Title: Cricetulus griseus I79_022432 – Serine/arginine repetitive matrix protein 2

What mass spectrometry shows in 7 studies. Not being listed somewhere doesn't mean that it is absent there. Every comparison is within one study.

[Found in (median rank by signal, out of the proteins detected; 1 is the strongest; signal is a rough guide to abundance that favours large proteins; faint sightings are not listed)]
- CHO-K1GS cells: rank 120 of 4700 (1 study)
- CHO-K1 cells: rank 250 of 3000 (5 studies, 220 to 680)
- CHO cells: rank 190 of 1100 (1 study)

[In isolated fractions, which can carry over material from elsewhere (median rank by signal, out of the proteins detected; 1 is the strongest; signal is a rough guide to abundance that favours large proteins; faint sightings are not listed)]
- CHO cells, subcellular fractions pooled: rank 640 of 4600 (1 study)

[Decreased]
- stationary phase (168 h) vs exponential growth phase (96 h) [non-antibody-producing CHO-K1GS cells grown in shake-flask culture]: 1.6x (n=4)

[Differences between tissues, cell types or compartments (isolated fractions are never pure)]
- small extracellular vesicles vs microvesicles, late death phase [Cricetulus griseus CHO-K1 cells]: quantified only in MV late death (n=2)
- small extracellular vesicles vs soluble host cell protein, late death phase [Cricetulus griseus CHO-K1 cells]: quantified only in HCP late death (n=2)